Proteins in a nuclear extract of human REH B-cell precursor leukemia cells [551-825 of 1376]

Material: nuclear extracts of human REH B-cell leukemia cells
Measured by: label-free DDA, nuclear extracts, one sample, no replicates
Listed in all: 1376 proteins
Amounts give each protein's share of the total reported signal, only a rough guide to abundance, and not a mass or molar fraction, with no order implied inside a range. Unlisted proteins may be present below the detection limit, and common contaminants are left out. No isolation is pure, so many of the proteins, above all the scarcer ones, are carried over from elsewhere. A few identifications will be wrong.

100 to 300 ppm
{"gene": "ACTR5", "description": "Actin-related protein 5", "usual_location": "nucleus and cytoplasm"}
{"gene": "AHDC1", "description": "Transcription factor Gibbin", "usual_location": "nucleus and chromosome"}
{"gene": "ALKBH5", "description": "RNA demethylase ALKBH5", "usual_location": "nucleus"}
{"gene": "ANAPC1", "description": "Anaphase-promoting complex subunit 1", "usual_location": ""}
{"gene": "ARID1B", "description": "AT-rich interactive domain-containing protein 1B", "usual_location": "nucleus"}
{"gene": "ARPC5L", "description": "Actin-related protein 2/3 complex subunit 5-like protein", "usual_location": "cytoplasm and cytoskeleton"}
{"gene": "ATP5F1A", "description": "ATP synthase F(1) complex subunit alpha, mitochondrial", "usual_location": "mitochondrion and cell membrane"}
{"gene": "BCL7A", "description": "B-cell CLL/lymphoma 7 protein family member A", "usual_location": ""}
{"gene": "BPTF", "description": "Nucleosome-remodeling factor subunit BPTF", "usual_location": "cytoplasm and nucleus"}
{"gene": "BRIX1", "description": "Ribosome biogenesis protein BRX1 homolog", "usual_location": "nucleus and nucleolus"}
{"gene": "BUD13", "description": "BUD13 homolog", "usual_location": "nucleus"}
{"gene": "BUD23", "description": "18S rRNA (guanine-N(7))-methyltransferase", "usual_location": "nucleus and nucleoplasm"}
{"gene": "CBFB", "description": "Core-binding factor subunit beta", "usual_location": "nucleus"}
{"gene": "CEBPZ", "description": "CCAAT/enhancer-binding protein zeta", "usual_location": "nucleus"}
{"gene": "CFAP20", "description": "Cilia- and flagella-associated protein 20", "usual_location": "nucleus and cytoplasm"}
{"gene": "CLASP1", "description": "CLIP-associating protein 1", "usual_location": "cytoplasm and cytoskeleton"}
{"gene": "COX4I1", "description": "Cytochrome c oxidase subunit 4 isoform 1, mitochondrial", "usual_location": "mitochondrion"}
{"gene": "CTBP1", "description": "C-terminal-binding protein 1", "usual_location": "cytoplasm and nucleus"}
{"gene": "CTCF", "description": "Transcriptional repressor CTCF", "usual_location": "nucleus and nucleoplasm"}
{"gene": "CUSTOS", "description": "Protein CUSTOS", "usual_location": "nucleus"}
{"gene": "CWC27", "description": "Spliceosome-associated protein CWC27 homolog", "usual_location": "nucleus"}
{"gene": "DDB2", "description": "DNA damage-binding protein 2", "usual_location": "nucleus and chromosome"}
{"gene": "DDX24", "description": "ATP-dependent RNA helicase DDX24", "usual_location": "cytoplasm and nucleus"}
{"gene": "DDX52", "description": "Probable ATP-dependent RNA helicase DDX52", "usual_location": "nucleus and nucleolus"}
{"gene": "DNM2", "description": "Dynamin-2", "usual_location": "cytoplasm and cytoskeleton"}
{"gene": "DOCK8", "description": "Dedicator of cytokinesis protein 8", "usual_location": "cytoplasm and cell membrane"}
{"gene": "DPF2", "description": "Zinc finger protein ubi-d4", "usual_location": "nucleus and cytoplasm"}
{"gene": "EDF1", "description": "Endothelial differentiation-related factor 1", "usual_location": "cytoplasm and nucleus"}
{"gene": "EEF1G", "description": "Elongation factor 1-gamma", "usual_location": ""}
{"gene": "EEF2", "description": "Elongation factor 2", "usual_location": "cytoplasm and nucleus"}
{"gene": "FAU", "description": "Ubiquitin-like FUBI-ribosomal protein eS30 fusion protein", "usual_location": "cytoplasm and nucleus"}
{"gene": "FXR1", "description": "RNA-binding protein FXR1", "usual_location": "cytoplasm and cytoplasmic ribonucleoprotein granule"}
{"gene": "GAR1", "description": "H/ACA ribonucleoprotein complex subunit 1", "usual_location": "nucleus and nucleolus"}
{"gene": "GATAD2A", "description": "Transcriptional repressor p66-alpha", "usual_location": "nucleus and chromosome"}
{"gene": "GLIPR2", "description": "Golgi-associated plant pathogenesis-related protein 1", "usual_location": "Golgi"}
{"gene": "GTF3C4", "description": "General transcription factor 3C polypeptide 4", "usual_location": "nucleus"}
{"gene": "H1-2", "description": "Histone H1.2", "usual_location": "nucleus and chromosome"}
{"gene": "H2AZ2/H2AZ1", "description": "Histone H2A.V", "usual_location": "nucleus and chromosome"}
{"gene": "H2BC21/H2BC3/H2BC17/…", "description": "Histone H2B type 2-E", "usual_location": "nucleus and chromosome"}
{"gene": "HIRIP3", "description": "HIRA-interacting protein 3", "usual_location": "nucleus"}
{"gene": "HK1", "description": "Hexokinase-1", "usual_location": "mitochondrion and cytoplasm"}
{"gene": "HLTF", "description": "Helicase-like transcription factor", "usual_location": "cytoplasm and nucleus"}
{"gene": "HMGA1", "description": "High mobility group protein HMG-I/HMG-Y", "usual_location": "nucleus and chromosome"}
{"gene": "HSD17B10", "description": "3-hydroxyacyl-CoA dehydrogenase type-2", "usual_location": "mitochondrion"}
{"gene": "IMMT", "description": "MICOS complex subunit MIC60", "usual_location": "mitochondrion"}
{"gene": "INTS3", "description": "Integrator complex subunit 3", "usual_location": "nucleus and cytoplasm"}
{"gene": "IWS1", "description": "Protein IWS1 homolog", "usual_location": "nucleus"}
{"gene": "KDM2A", "description": "Lysine-specific demethylase 2A", "usual_location": "nucleus and nucleoplasm"}
{"gene": "KHDRBS3", "description": "KH domain-containing, RNA-binding, signal transduction-associated protein 3", "usual_location": "nucleus"}
{"gene": "KPNA3", "description": "Importin subunit alpha-4", "usual_location": "cytoplasm and nucleus"}
{"gene": "KRI1", "description": "Protein KRI1 homolog", "usual_location": ""}
{"gene": "KRR1", "description": "KRR1 small subunit processome component homolog", "usual_location": "nucleus and nucleolus"}
{"gene": "LCP1", "description": "Plastin-2", "usual_location": "cytoplasm and cytoskeleton"}
{"gene": "LRRC59", "description": "Leucine-rich repeat-containing protein 59", "usual_location": "microsome membrane and endoplasmic reticulum"}
{"gene": "LSM2", "description": "U6 snRNA-associated Sm-like protein LSm2", "usual_location": "nucleus"}
{"gene": "LSM6", "description": "U6 snRNA-associated Sm-like protein LSm6", "usual_location": "cytoplasm and nucleus"}
{"gene": "LSM8", "description": "U6 snRNA-associated Sm-like protein LSm8", "usual_location": "nucleus"}
{"gene": "MAP1S", "description": "Microtubule-associated protein 1S", "usual_location": "nucleus and cytoplasm"}
{"gene": "MAP4", "description": "Microtubule-associated protein 4", "usual_location": "cytoplasm and cytoskeleton"}
{"gene": "MAP7D3", "description": "MAP7 domain-containing protein 3", "usual_location": "cytoplasm and cytoskeleton"}
{"gene": "MAX", "description": "Protein max", "usual_location": "nucleus and cell projection"}
{"gene": "METAP1", "description": "Methionine aminopeptidase 1", "usual_location": "cytoplasm"}
{"gene": "MFAP1", "description": "Microfibrillar-associated protein 1", "usual_location": "nucleus"}
{"gene": "MT-CO2", "description": "Cytochrome c oxidase subunit 2", "usual_location": "mitochondrion"}
{"gene": "NCBP3", "description": "Nuclear cap-binding protein subunit 3", "usual_location": "nucleus and cytoplasm"}
{"gene": "NFRKB", "description": "Nuclear factor related to kappa-B-binding protein", "usual_location": "nucleus"}
{"gene": "NSD2", "description": "Histone-lysine N-methyltransferase NSD2", "usual_location": "nucleus and chromosome"}
{"gene": "NTHL1", "description": "Endonuclease III-like protein 1", "usual_location": "nucleus and mitochondrion"}
{"gene": "NUDT16L1", "description": "Tudor-interacting repair regulator protein", "usual_location": "nucleus"}
{"gene": "ORC2", "description": "Origin recognition complex subunit 2", "usual_location": "nucleus"}
{"gene": "PCLAF", "description": "PCNA-associated factor", "usual_location": "nucleus and cytoplasm"}
{"gene": "PDIA3", "description": "Protein disulfide-isomerase A3", "usual_location": "endoplasmic reticulum and melanosome"}
{"gene": "PFN1", "description": "Profilin-1", "usual_location": "cytoplasm and cytoskeleton"}
{"gene": "PHB1", "description": "Prohibitin 1", "usual_location": "mitochondrion and nucleus"}
{"gene": "PHB2", "description": "Prohibitin-2", "usual_location": "mitochondrion and cytoplasm"}
{"gene": "PHC2", "description": "Polyhomeotic-like protein 2", "usual_location": "nucleus"}
{"gene": "PHF5A", "description": "PHD finger-like domain-containing protein 5A", "usual_location": "nucleus"}
{"gene": "PINX1", "description": "PIN2/TERF1-interacting telomerase inhibitor 1", "usual_location": "nucleus and nucleolus"}
{"gene": "POLR1G", "description": "DNA-directed RNA polymerase I subunit RPA34", "usual_location": "nucleus and nucleolus"}
{"gene": "POLR2H", "description": "DNA-directed RNA polymerases I, II, and III subunit RPABC3", "usual_location": "nucleus and nucleolus"}
{"gene": "PRPF38A", "description": "Pre-mRNA-splicing factor 38A", "usual_location": "nucleus"}
{"gene": "PRPF38B", "description": "Pre-mRNA-splicing factor 38B", "usual_location": "nucleus"}
{"gene": "PRPS1/PRPS2/PRPS1L1", "description": "Ribose-phosphate pyrophosphokinase 1", "usual_location": ""}
{"gene": "PUM2", "description": "Pumilio homolog 2", "usual_location": "cytoplasm and cytoplasmic granule"}
{"gene": "PWP2", "description": "Periodic tryptophan protein 2 homolog", "usual_location": "nucleus and nucleolus"}
{"gene": "RAP1B/RAP1A/RAP1BL", "description": "Ras-related protein Rap-1b", "usual_location": "cell membrane and cytoplasm"}
{"gene": "RBM33", "description": "RNA-binding protein 33", "usual_location": "nucleus and cytoplasm"}
{"gene": "RCOR1", "description": "REST corepressor 1", "usual_location": "nucleus"}
{"gene": "RPA1", "description": "Replication protein A 70 kDa DNA-binding subunit", "usual_location": "nucleus and pml body"}
{"gene": "RPL13A", "description": "Large ribosomal subunit protein uL13", "usual_location": "cytoplasm"}
{"gene": "RPL18A", "description": "Large ribosomal subunit protein eL20", "usual_location": "cytoplasm"}
{"gene": "RPL19", "description": "Large ribosomal subunit protein eL19", "usual_location": "cytoplasm"}
{"gene": "RPL21", "description": "Large ribosomal subunit protein eL21", "usual_location": "cytoplasm and cytosol"}
{"gene": "RPL23", "description": "Large ribosomal subunit protein uL14", "usual_location": "cytoplasm"}
{"gene": "RPL26/RPL26L1", "description": "Large ribosomal subunit protein uL24", "usual_location": "cytoplasm"}
{"gene": "RPL28", "description": "Large ribosomal subunit protein eL28", "usual_location": "cytoplasm"}
{"gene": "RPN1", "description": "Dolichyl-diphosphooligosaccharide--protein glycosyltransferase subunit 1", "usual_location": "endoplasmic reticulum and melanosome"}
{"gene": "RPN2", "description": "Dolichyl-diphosphooligosaccharide--protein glycosyltransferase subunit 2", "usual_location": "endoplasmic reticulum"}
{"gene": "RPS11", "description": "Small ribosomal subunit protein uS17", "usual_location": "cytoplasm and nucleus"}
{"gene": "RPS12", "description": "Small ribosomal subunit protein eS12", "usual_location": "cytoplasm and nucleus"}
{"gene": "RSBN1", "description": "Lysine-specific demethylase 9", "usual_location": "nucleus"}
{"gene": "SAMD1", "description": "Sterile alpha motif domain-containing protein 1", "usual_location": "nucleus and chromosome"}
{"gene": "SAP130", "description": "Histone deacetylase complex subunit SAP130", "usual_location": "nucleus"}
{"gene": "SF3B5", "description": "Splicing factor 3B subunit 5", "usual_location": "nucleus"}
{"gene": "SFSWAP", "description": "Splicing factor, suppressor of white-apricot homolog", "usual_location": "nucleus"}
{"gene": "SKIC8", "description": "Superkiller complex protein 8", "usual_location": "nucleus and cytoplasm"}
{"gene": "SKP1", "description": "S-phase kinase-associated protein 1", "usual_location": ""}
{"gene": "SMCHD1", "description": "Structural maintenance of chromosomes flexible hinge domain-containing protein 1", "usual_location": "chromosome"}
{"gene": "SRSF8", "description": "Serine/arginine-rich splicing factor 8", "usual_location": "nucleus"}
{"gene": "STAG2", "description": "Cohesin subunit SA-2", "usual_location": "nucleus and chromosome"}
{"gene": "TAF5", "description": "Transcription initiation factor TFIID subunit 5", "usual_location": "nucleus"}
{"gene": "TEX10", "description": "Testis-expressed protein 10", "usual_location": "nucleus and nucleoplasm"}
{"gene": "TFCP2", "description": "Alpha-globin transcription factor CP2", "usual_location": "nucleus"}
{"gene": "TFIP11", "description": "Tuftelin-interacting protein 11", "usual_location": "cytoplasm and nucleus"}
{"gene": "THOC7", "description": "THO complex subunit 7", "usual_location": "cytoplasm and nucleus"}
{"gene": "TOMM40", "description": "Mitochondrial import receptor subunit TOM40 homolog", "usual_location": "mitochondrion"}
{"gene": "TOP3A", "description": "DNA topoisomerase 3-alpha", "usual_location": "mitochondrion"}
{"gene": "TSPYL5", "description": "Testis-specific Y-encoded-like protein 5", "usual_location": ""}
{"gene": "USP3", "description": "Ubiquitin carboxyl-terminal hydrolase 3", "usual_location": "nucleus and cytoplasm"}
{"gene": "UTP15", "description": "U3 small nucleolar RNA-associated protein 15 homolog", "usual_location": "nucleus and nucleolus"}
{"gene": "UTP4", "description": "U3 small nucleolar RNA-associated protein 4 homolog", "usual_location": "nucleus and nucleolus"}
{"gene": "VEZF1", "description": "Vascular endothelial zinc finger 1", "usual_location": "nucleus"}
{"gene": "WAPL", "description": "Wings apart-like protein homolog", "usual_location": "nucleus and chromosome"}
{"gene": "WDR18", "description": "WD repeat-containing protein 18", "usual_location": "nucleus and nucleolus"}
{"gene": "WDR3", "description": "WD repeat-containing protein 3", "usual_location": "nucleus and nucleolus"}
{"gene": "XAB2", "description": "Pre-mRNA-splicing factor SYF1", "usual_location": "nucleus"}
{"gene": "XPO1", "description": "Exportin-1", "usual_location": "cytoplasm and nucleus"}
{"gene": "XRCC1", "description": "DNA repair protein XRCC1", "usual_location": "nucleus and chromosome"}
{"gene": "YWHAG", "description": "14-3-3 protein gamma", "usual_location": "cytoplasm and cytosol"}
{"gene": "YY1", "description": "Transcriptional repressor protein YY1", "usual_location": "nucleus"}
{"gene": "ZC3H13", "description": "Zinc finger CCCH domain-containing protein 13", "usual_location": "nucleus and nucleoplasm"}
{"gene": "ZC3HAV1", "description": "Zinc finger CCCH-type antiviral protein 1", "usual_location": "cytoplasm and nucleus"}
{"gene": "ZNF24", "description": "Zinc finger protein 24", "usual_location": "nucleus"}
{"gene": "ZNF326", "description": "DBIRD complex subunit ZNF326", "usual_location": "nucleus"}

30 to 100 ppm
{"gene_name": "ACOX1", "name": "Peroxisomal acyl-coenzyme A oxidase 1", "usual_location": "peroxisome"}
{"gene_name": "ACTR8", "name": "Actin-related protein 8", "usual_location": "nucleus and chromosome"}
{"gene_name": "AKAP8", "name": "A-kinase anchor protein 8", "usual_location": "nucleus and nucleolus"}
{"gene_name": "ANAPC2", "name": "Anaphase-promoting complex subunit 2", "usual_location": ""}
{"gene_name": "ANAPC5", "name": "Anaphase-promoting complex subunit 5", "usual_location": "nucleus and cytoplasm"}
{"gene_name": "ARL6IP4", "name": "ADP-ribosylation factor-like protein 6-interacting protein 4", "usual_location": "nucleus and nucleolus"}
{"gene_name": "ARPC3", "name": "Actin-related protein 2/3 complex subunit 3", "usual_location": "cytoplasm and cytoskeleton"}
{"gene_name": "ASH2L", "name": "Set1/Ash2 histone methyltransferase complex subunit ASH2", "usual_location": "nucleus"}
{"gene_name": "BAZ1B", "name": "Tyrosine-protein kinase BAZ1B", "usual_location": "nucleus"}
{"gene_name": "BOD1L1", "name": "Biorientation of chromosomes in cell division protein 1-like 1", "usual_location": "chromosome"}
{"gene_name": "BUD31", "name": "Protein BUD31 homolog", "usual_location": "nucleus"}
{"gene_name": "C11orf98", "name": "Uncharacterized protein C11orf98", "usual_location": ""}
{"gene_name": "CCDC124", "name": "Coiled-coil domain-containing protein 124", "usual_location": "cytoplasm and cytoskeleton"}
{"gene_name": "CCT6A", "name": "T-complex protein 1 subunit zeta", "usual_location": "cytoplasm"}
{"gene_name": "CDC16", "name": "Cell division cycle protein 16 homolog", "usual_location": "cytoplasm and cytoskeleton"}
{"gene_name": "CDC42", "name": "Cell division control protein 42 homolog", "usual_location": "cell membrane and cytoplasm"}
{"gene_name": "CDCA7L", "name": "Cell division cycle-associated 7-like protein", "usual_location": "cytoplasm and nucleus"}
{"gene_name": "CGGBP1", "name": "CGG triplet repeat-binding protein 1", "usual_location": "nucleus"}
{"gene_name": "CHAF1B", "name": "Chromatin assembly factor 1 subunit B", "usual_location": "nucleus and cytoplasm"}
{"gene_name": "CHD8", "name": "Chromodomain-helicase-DNA-binding protein 8", "usual_location": "nucleus"}
{"gene_name": "CKAP4", "name": "Cytoskeleton-associated protein 4", "usual_location": "endoplasmic reticulum and cell membrane"}
{"gene_name": "CLK3", "name": "Dual specificity protein kinase CLK3", "usual_location": "nucleus and cytoplasm"}
{"gene_name": "CLTC", "name": "Clathrin heavy chain 1", "usual_location": "cytoplasmic vesicle membrane and membrane"}
{"gene_name": "CPSF4", "name": "Cleavage and polyadenylation specificity factor subunit 4", "usual_location": "nucleus"}
{"gene_name": "CSNK1A1/CSNK1A1L", "name": "Casein kinase I isoform alpha", "usual_location": "cytoplasm and cytoskeleton"}
{"gene_name": "CSNK2B", "name": "Casein kinase II subunit beta", "usual_location": "nucleus"}
{"gene_name": "CWC22", "name": "Pre-mRNA-splicing factor CWC22 homolog", "usual_location": "nucleus"}
{"gene_name": "DDOST", "name": "Dolichyl-diphosphooligosaccharide--protein glycosyltransferase 48 kDa subunit", "usual_location": "endoplasmic reticulum"}
{"gene_name": "DDX50", "name": "ATP-dependent RNA helicase DDX50", "usual_location": "nucleus and nucleolus"}
{"gene_name": "DIAPH1", "name": "Protein diaphanous homolog 1", "usual_location": "cell membrane and cell projection"}
{"gene_name": "DIMT1", "name": "Dimethyladenosine transferase", "usual_location": "nucleus and nucleoplasm"}
{"gene_name": "DNAJA1", "name": "DnaJ homolog subfamily A member 1", "usual_location": "membrane and cytoplasm"}
{"gene_name": "DNAJA3", "name": "DnaJ homolog subfamily A member 3, mitochondrial", "usual_location": "mitochondrion and cytoplasm"}
{"gene_name": "DNTTIP1", "name": "Deoxynucleotidyltransferase terminal-interacting protein 1", "usual_location": "nucleus"}
{"gene_name": "EBNA1BP2", "name": "Probable rRNA-processing protein EBP2", "usual_location": "nucleus and nucleolus"}
{"gene_name": "EEF1D", "name": "Elongation factor 1-delta", "usual_location": "nucleus"}
{"gene_name": "EIF2S2", "name": "Eukaryotic translation initiation factor 2 subunit 2", "usual_location": "cytoplasm and cytosol"}
{"gene_name": "EIF3A", "name": "Eukaryotic translation initiation factor 3 subunit A", "usual_location": "cytoplasm"}
{"gene_name": "EIF3C/EIF3CL", "name": "Eukaryotic translation initiation factor 3 subunit C", "usual_location": "cytoplasm"}
{"gene_name": "EIF3I", "name": "Eukaryotic translation initiation factor 3 subunit I", "usual_location": "cytoplasm"}
{"gene_name": "EIF6", "name": "Eukaryotic translation initiation factor 6", "usual_location": "cytoplasm and nucleus"}
{"gene_name": "EXOSC10", "name": "Exosome complex component 10", "usual_location": "cytoplasm and nucleus"}
{"gene_name": "EXOSC4", "name": "Exosome complex component RRP41", "usual_location": "cytoplasm and nucleus"}
{"gene_name": "FAM76B", "name": "Protein FAM76B", "usual_location": "nucleus"}
{"gene_name": "FKBP3", "name": "Peptidyl-prolyl cis-trans isomerase FKBP3", "usual_location": "nucleus"}
{"gene_name": "FLNA", "name": "Filamin-A", "usual_location": "cytoplasm and cell cortex"}
{"gene_name": "FLOT1", "name": "Flotillin-1", "usual_location": "cell membrane and endosome"}
{"gene_name": "GRSF1", "name": "G-rich sequence factor 1", "usual_location": "mitochondrion and cytoplasm"}
{"gene_name": "GTF3C1", "name": "General transcription factor 3C polypeptide 1", "usual_location": "nucleus"}
{"gene_name": "H1-4", "name": "Histone H1.4", "usual_location": "nucleus and chromosome"}
{"gene_name": "HDGFL2", "name": "Hepatoma-derived growth factor-related protein 2", "usual_location": "nucleus and cytoplasm"}
{"gene_name": "HMGB3", "name": "High mobility group protein B3", "usual_location": "nucleus and chromosome"}
{"gene_name": "HMGN1", "name": "Non-histone chromosomal protein HMG-14", "usual_location": "nucleus and cytoplasm"}
{"gene_name": "HSPA5", "name": "Endoplasmic reticulum chaperone BiP", "usual_location": "endoplasmic reticulum and melanosome"}
{"gene_name": "HSPA9", "name": "Stress-70 protein, mitochondrial", "usual_location": "mitochondrion and nucleus"}
{"gene_name": "HTATSF1", "name": "17S U2 SnRNP complex component HTATSF1", "usual_location": "nucleus and chromosome"}
{"gene_name": "IRF2", "name": "Interferon regulatory factor 2", "usual_location": "nucleus"}
{"gene_name": "JMJD1C", "name": "Probable JmjC domain-containing histone demethylation protein 2C", "usual_location": "nucleus"}
{"gene_name": "KIF18B", "name": "Kinesin-like protein KIF18B", "usual_location": "nucleus and cytoplasm"}
{"gene_name": "KIN", "name": "DNA/RNA-binding protein KIN17", "usual_location": "nucleus and cytoplasm"}
{"gene_name": "KNOP1", "name": "Lysine-rich nucleolar protein 1", "usual_location": "nucleus and nucleolus"}
{"gene_name": "KTN1", "name": "Kinectin", "usual_location": "endoplasmic reticulum"}
{"gene_name": "LDHB", "name": "L-lactate dehydrogenase B chain", "usual_location": "cytoplasm and mitochondrion"}
{"gene_name": "LRWD1", "name": "Leucine-rich repeat and WD repeat-containing protein 1", "usual_location": "nucleus and chromosome"}
{"gene_name": "LSM3", "name": "U6 snRNA-associated Sm-like protein LSm3", "usual_location": "nucleus"}
{"gene_name": "LUZP1", "name": "Leucine zipper protein 1", "usual_location": "cytoplasm and cytoskeleton"}
{"gene_name": "MBD3", "name": "Methyl-CpG-binding domain protein 3", "usual_location": "nucleus and chromosome"}
{"gene_name": "MBNL1/MBNL2", "name": "Muscleblind-like protein 1", "usual_location": "nucleus and cytoplasm"}
{"gene_name": "MCM3", "name": "DNA replication licensing factor MCM3", "usual_location": "nucleus and chromosome"}
{"gene_name": "MCRS1", "name": "Microspherule protein 1", "usual_location": "nucleus and nucleolus"}
{"gene_name": "MEAF6", "name": "Chromatin modification-related protein MEAF6", "usual_location": "nucleus and nucleolus"}
{"gene_name": "MORC2", "name": "ATPase MORC2", "usual_location": "nucleus and cytoplasm"}
{"gene_name": "MRGBP", "name": "MRG/MORF4L-binding protein", "usual_location": "nucleus"}
{"gene_name": "MSI2", "name": "RNA-binding protein Musashi homolog 2", "usual_location": "cytoplasm"}
{"gene_name": "NAP1L1", "name": "Nucleosome assembly protein 1-like 1", "usual_location": "nucleus and melanosome"}
{"gene_name": "NCBP2", "name": "Nuclear cap-binding protein subunit 2", "usual_location": "nucleus and cytoplasm"}
{"gene_name": "NDUFA10", "name": "NADH dehydrogenase [ubiquinone] 1 alpha subcomplex subunit 10, mitochondrial", "usual_location": "mitochondrion"}
{"gene_name": "NDUFS2", "name": "NADH dehydrogenase [ubiquinone] iron-sulfur protein 2, mitochondrial", "usual_location": "mitochondrion"}
{"gene_name": "NDUFS3", "name": "NADH dehydrogenase [ubiquinone] iron-sulfur protein 3, mitochondrial", "usual_location": "mitochondrion"}
{"gene_name": "NDUFV1", "name": "NADH dehydrogenase [ubiquinone] flavoprotein 1, mitochondrial", "usual_location": "mitochondrion"}
{"gene_name": "NIBAN3", "name": "Protein Niban 3", "usual_location": ""}
{"gene_name": "NOC2L", "name": "Nucleolar complex protein 2 homolog", "usual_location": "nucleus and nucleoplasm"}
{"gene_name": "NOL11", "name": "Nucleolar protein 11", "usual_location": "nucleus and nucleolus"}
{"gene_name": "NOL6", "name": "Nucleolar protein 6", "usual_location": "nucleus and nucleolus"}
{"gene_name": "NOP10", "name": "H/ACA ribonucleoprotein complex subunit 3", "usual_location": "nucleus and nucleolus"}
{"gene_name": "NOP9", "name": "Nucleolar protein 9", "usual_location": ""}
{"gene_name": "NUP50", "name": "Nuclear pore complex protein Nup50", "usual_location": "nucleus and nuclear pore complex"}
{"gene_name": "NXT1", "name": "NTF2-related export protein 1", "usual_location": "nucleus and cytoplasm"}
{"gene_name": "ORC3", "name": "Origin recognition complex subunit 3", "usual_location": "nucleus and chromosome"}
{"gene_name": "ORC4", "name": "Origin recognition complex subunit 4", "usual_location": "nucleus"}
{"gene_name": "PAG1", "name": "Phosphoprotein associated with glycosphingolipid-enriched microdomains 1", "usual_location": "cell membrane"}
{"gene_name": "PALM", "name": "Paralemmin-1", "usual_location": "cell membrane and cell projection"}
{"gene_name": "PGK1", "name": "Phosphoglycerate kinase 1", "usual_location": "cytoplasm and cytosol"}
{"gene_name": "PHRF1", "name": "PHD and RING finger domain-containing protein 1", "usual_location": ""}
{"gene_name": "PIMREG", "name": "Protein PIMREG", "usual_location": "nucleus and nucleolus"}
{"gene_name": "PLK1", "name": "Serine/threonine-protein kinase PLK1", "usual_location": "nucleus and chromosome"}
{"gene_name": "POLE3", "name": "DNA polymerase epsilon subunit 3", "usual_location": "nucleus"}
{"gene_name": "POLR2E", "name": "DNA-directed RNA polymerases I, II, and III subunit RPABC1", "usual_location": "nucleus and nucleolus"}
{"gene_name": "PPWD1", "name": "Peptidylprolyl isomerase domain and WD repeat-containing protein 1", "usual_location": "nucleus"}
{"gene_name": "PQBP1", "name": "Polyglutamine-binding protein 1", "usual_location": "nucleus and cytoplasmic granule"}
{"gene_name": "PRMT1", "name": "Protein arginine N-methyltransferase 1", "usual_location": "nucleus and nucleoplasm"}
{"gene_name": "RAD23B", "name": "UV excision repair protein RAD23 homolog B", "usual_location": "nucleus and cytoplasm"}
{"gene_name": "RAD50", "name": "DNA repair protein RAD50", "usual_location": "nucleus and chromosome"}
{"gene_name": "RBM12B", "name": "RNA-binding protein 12B", "usual_location": ""}
{"gene_name": "RBM28", "name": "RNA-binding protein 28", "usual_location": "nucleus and nucleolus"}
{"gene_name": "RBMX2", "name": "RNA-binding motif protein, X-linked 2", "usual_location": "nucleus"}
{"gene_name": "RBPJ", "name": "Recombining binding protein suppressor of hairless", "usual_location": "nucleus and cytoplasm"}
{"gene_name": "RFTN1", "name": "Raftlin", "usual_location": "cell membrane and cytoplasm"}
{"gene_name": "RNF2", "name": "E3 ubiquitin-protein ligase RING2", "usual_location": "nucleus and cytoplasm"}
{"gene_name": "RPL29", "name": "Large ribosomal subunit protein eL29", "usual_location": "cytoplasm"}
{"gene_name": "RPL30", "name": "Large ribosomal subunit protein eL30", "usual_location": "cytoplasm"}
{"gene_name": "RPL31", "name": "Large ribosomal subunit protein eL31", "usual_location": "cytoplasm"}
{"gene_name": "RPS21", "name": "Small ribosomal subunit protein eS21", "usual_location": "cytoplasm and cytosol"}
{"gene_name": "RPS23", "name": "Small ribosomal subunit protein uS12", "usual_location": "cytoplasm and cytosol"}
{"gene_name": "RPS26/RPS26P11", "name": "Small ribosomal subunit protein eS26", "usual_location": "cytoplasm and cytosol"}
{"gene_name": "RPS28", "name": "Small ribosomal subunit protein eS28", "usual_location": "cytoplasm and cytosol"}
{"gene_name": "RRN3", "name": "RNA polymerase I-specific transcription initiation factor RRN3", "usual_location": "nucleus and nucleolus"}
{"gene_name": "RSBN1L", "name": "Lysine-specific demethylase RSBN1L", "usual_location": "nucleus"}
{"gene_name": "RSL1D1", "name": "Ribosomal L1 domain-containing protein 1", "usual_location": "nucleus and nucleolus"}
{"gene_name": "SINHCAF", "name": "SIN3-HDAC complex-associated factor", "usual_location": "nucleus"}
{"gene_name": "SLC25A3", "name": "Solute carrier family 25 member 3", "usual_location": "mitochondrion"}
{"gene_name": "SLIRP", "name": "SRA stem-loop-interacting RNA-binding protein, mitochondrial", "usual_location": "mitochondrion and nucleus"}
{"gene_name": "SMNDC1", "name": "Survival of motor neuron-related-splicing factor 30", "usual_location": "nucleus and cajal body"}
{"gene_name": "SP1", "name": "Transcription factor Sp1", "usual_location": "nucleus and cytoplasm"}
{"gene_name": "SPEN", "name": "Msx2-interacting protein", "usual_location": "nucleus"}
{"gene_name": "SRBD1", "name": "S1 RNA-binding domain-containing protein 1", "usual_location": ""}
{"gene_name": "SSBP1", "name": "Single-stranded DNA-binding protein, mitochondrial", "usual_location": "mitochondrion"}
{"gene_name": "SUGP1", "name": "SURP and G-patch domain-containing protein 1", "usual_location": "nucleus"}
{"gene_name": "SUMO1/SUMO1P1", "name": "Small ubiquitin-related modifier 1", "usual_location": "nucleus and cytoplasm"}
{"gene_name": "SUPT5H", "name": "Transcription elongation factor SPT5", "usual_location": "nucleus"}
{"gene_name": "TAF6", "name": "Transcription initiation factor TFIID subunit 6", "usual_location": "nucleus"}
{"gene_name": "TAF9B", "name": "Transcription initiation factor TFIID subunit 9B", "usual_location": "nucleus"}
{"gene_name": "TCEA1", "name": "Transcription elongation factor A protein 1", "usual_location": "nucleus"}
{"gene_name": "THYN1", "name": "Thymocyte nuclear protein 1", "usual_location": "nucleus"}
{"gene_name": "TRIR", "name": "Telomerase RNA component interacting RNase", "usual_location": ""}
{"gene_name": "TRMT112", "name": "Multifunctional methyltransferase subunit TRM112-like protein", "usual_location": "nucleus and nucleoplasm"}
{"gene_name": "TWF2", "name": "Twinfilin-2", "usual_location": "cytoplasm and cytoskeleton"}
{"gene_name": "USF1", "name": "Upstream stimulatory factor 1", "usual_location": "nucleus"}
{"gene_name": "XPC", "name": "DNA repair protein complementing XP-C cells", "usual_location": "nucleus and chromosome"}
{"gene_name": "YWHAQ", "name": "14-3-3 protein theta", "usual_location": "cytoplasm"}
{"gene_name": "ZCCHC8", "name": "Zinc finger CCHC domain-containing protein 8", "usual_location": "nucleus and nucleoplasm"}